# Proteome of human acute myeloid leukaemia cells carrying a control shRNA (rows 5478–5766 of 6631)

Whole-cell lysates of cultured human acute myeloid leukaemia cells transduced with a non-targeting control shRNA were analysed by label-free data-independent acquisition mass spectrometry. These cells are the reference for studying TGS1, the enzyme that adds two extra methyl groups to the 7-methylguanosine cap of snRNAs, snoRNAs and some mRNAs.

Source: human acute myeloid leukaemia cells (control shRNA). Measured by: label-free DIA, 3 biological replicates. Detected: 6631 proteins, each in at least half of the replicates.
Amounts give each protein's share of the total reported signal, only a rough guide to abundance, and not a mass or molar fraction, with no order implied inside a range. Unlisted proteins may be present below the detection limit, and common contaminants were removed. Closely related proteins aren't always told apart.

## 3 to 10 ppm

• AAGAB
• ABCC3
• ABCD4
• ACOT4
• ACTR8
• ADAM9
• ADAT1
• ADGRD1
• AGFG2
• AGGF1
• AGMAT
• AGT
• AGTPBP1
• AHCTF1
• AKAP13
• AKAP7
• ALAS1
• ANKRD16
• AP1S2
• AP4E1
• ARID4B
• ATF7IP
• ATG2B
• ATG4C
• ATP2C1
• AURKA
• B3GALNT2
• BIRC2
• BLOC1S3
• BLTP2
• BOD1L1
• BORCS8
• BRD7
• BRD9
• BTBD2
• BTN3A3
• C15orf39
• C19orf53
• C2orf68
• C6orf89
• CAMKK1
• CCDC61
• CCNC
• CD109
• CD93
• CDK17
• CDKN2A
• CEP350
• CFAP410
• CGAS
• CGNL1
• CHKB
• CHPF2
• CHST14
• CLDND1
• CNOT6
• CNTRL
• COA4
• COG1
• COG4
• COMMD1
• COQ8B
• COX15
• CRBN
• CROCC
• CROT
• CRYBG3
• CSNK1E
• CTDSP2
• CUEDC2
• CXCR4
• DCAF5
• DDX11
• DENND6A
• DEPDC5
• DFFB
• DNAJC14
• DPY19L3
• DPYSL4
• DVL3
• DYNC2I1
• DYNLT3
• EEF1AKMT2
• EEF1AKMT4
• ELMO1
• EPDR1
• EPN2
• ERCC5
• ERICH1
• EXOC6
• FAM76B
• FANCB
• FBRS
• FBXO42
• FBXO9
• FBXW11
• FBXW5
• FBXW9
• FCHSD2
• FER
• FIG4
• FIGNL1
• FKBP14
• FLVCR1
• FNDC3A
• GATAD1
• GATM
• GID4
• GIPC3
• GLCCI1
• GMEB1
• GNA15
• GNAO1
• GNPTG
• GPC1
• GPRIN1
• GRK6
• GUSB
• HEMK2
• HMGN4
• IBTK
• IFIH1
• IFIT2
• IFRD1
• IFT81
• IL10RB
• INCENP
• INIP
• INTS10
• INTS6
• IRF2BPL
• IRS1
• ITFG1
• ITGB1BP1
• ITPRID2
• JADE2
• KANSL2
• KBTBD2
• KIDINS220
• KLHL11
• KLHL12
• KNSTRN
• KYAT1
• LDLR
• LEMD3
• LGALS9
• LPCAT4
• LPIN1
• LRRC41
• LRRC8A
• LXN
• MALT1
• MAN2A2
• MAP4K1
• MAPDA
• MARCHF5
• MASTL
• MBD2
• MED27
• MED31
• MEGF8
• MFN1
• MGRN1
• MICALL1
• MICU2
• MILR1
• MSH3
• MSMO1
• MTMR10
• MYL6B
• NAA80
• NCBP2AS2
• NCR3LG1
• NEGR1
• NEK1
• NENF
• NGRN
• NSMCE2
• NUBPL
• NUDT15
• OASL
• ORC6
• P2RX4
• P3H3
• PABIR2
• PANK3
• PCLAF
• PDCD7
• PDK2
• PEDS1
• PEX7
• PFKFB3
• PHETA2
• PHF8
• PHKA2
• PIAS1
• PIGU
• PIK3C2A
• PIK3C2B
• PIK3R5
• PIP4P2
• PIP5K1C
• PLD6
• PNPLA4
• POGK
• POLR2J
• POLR3H
• PPP1R14B
• PPP3CC
• PRKACB
• PROSER2
• PRR14L
• RAB2B
• RAB37
• RAPGEF1
• RECK
• RHBDF2
• RIF1
• RIN1
• RP9
• RPS6KB2
• RRAS
• RRAS2
• RSPRY1
• RUFY2
• RUNX2
• SAMD9
• SCYL3
• SELENOO
• SESN1
• SETD1B
• SETX
• SGSH
• SIAE
• SLC26A6
• SLC2A9
• SLC30A5
• SLC30A9
• SLC33A1
• SLC35E1
• SLC6A8
• SNRK
• SNX30
• SPATS2L
• SPECC1L
• SPG11
• SSBP3
• STBD1
• STK25
• STK35
• SYVN1
• TAB2
• TAF4
• TAF7
• TARBP2
• TERF2
• TFCP2
• THAP11
• THEMIS2
• TIMELESS
• TMEM104
• TMEM120A
• TMEM50B
• TNKS
• TOP3B
• TRAF6
• TRIM5
• TRUB2
• TTC13
• TTC21B
• TTC7A
• TYSND1
• UBE2F
• UBQLN2
• UPRT
• USP34
• USP48
• VCAN
• VMA22
• WDR76
• YDJC
• ZC3H10
• ZC3H12A
• ZC3H12D
• ZDHHC13
• ZFAND2B
• ZFYVE27
• ZNF768
• ZSWIM8